H671_3g8828 Drebrin-like protein, Cricetulus griseus [A0A061IEF1]

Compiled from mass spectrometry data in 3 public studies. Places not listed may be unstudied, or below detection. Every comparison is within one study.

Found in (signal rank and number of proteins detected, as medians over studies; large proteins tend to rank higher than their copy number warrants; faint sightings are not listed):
- CHO-K1 cells | rank 200 of 820 (2 studies, 140 to 250)
- V79 cells | rank 1500 of 2200 (1 study)

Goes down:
- CHO-K1 cells from 2 L bioreactor fed-batch cultivations; day 7 vs day 3 of fed-batch cultivation: 1.7-fold (n=3)

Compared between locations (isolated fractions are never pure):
- Cricetulus griseus CHO-K1 cells; small extracellular vesicles vs microvesicles, late death phase: 10-fold lower (n=2)
- Cricetulus griseus CHO-K1 cells; small extracellular vesicles vs soluble host cell protein, late death phase: 48-fold lower (n=2)